**Pyruvate dehydrogenase E1 component subunit beta (pdhB) in Gluconacetobacter diazotrophicus [A9HJA9]**

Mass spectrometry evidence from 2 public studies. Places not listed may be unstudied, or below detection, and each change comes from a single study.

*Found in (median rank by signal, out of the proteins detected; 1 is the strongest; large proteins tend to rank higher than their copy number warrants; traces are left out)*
cultured cells — no. 220 of 690 (1 study)

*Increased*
Gluconacetobacter diazotrophicus PAL5 cells grown to exponential phase | 2.5 mM CoCl2 vs untreated | 1.9x (n=3)
Gluconacetobacter diazotrophicus PAL5 cell cultures | 3.5 mM zinc chloride (12 h) vs untreated | 2.6x (n=3)